Title: Thioredoxin domain-containing protein 17 (txdc-17) in Caenorhabditis elegans

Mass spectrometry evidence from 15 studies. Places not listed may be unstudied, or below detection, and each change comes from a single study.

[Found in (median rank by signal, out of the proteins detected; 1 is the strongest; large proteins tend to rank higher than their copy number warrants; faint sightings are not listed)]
embryo	rank 640 of 1900 (1 study)
adult worm	rank 690 of 2100 (1 study)
whole worm	rank 590 of 1400 (1 study)
whole organism	rank 1300 of 4300 (4 studies, 850 to 1400)
gonad	rank 1000 of 2500 (1 study)
whole animal	rank 1500 of 5000 (3 studies, 1300 to 1700)
whole body	rank 920 of 1800 (3 studies, 380 to 1100)
intestine	rank 1200 of 2100 (1 study)

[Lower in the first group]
single whole adult Caenorhabditis elegans worms; adult day 10 vs adult day 5: 1.5x (n=10)
insoluble protein aggregates from Caenorhabditis elegans; day 6 vs day 0, wild type: quantified only in wt D0 (n=3)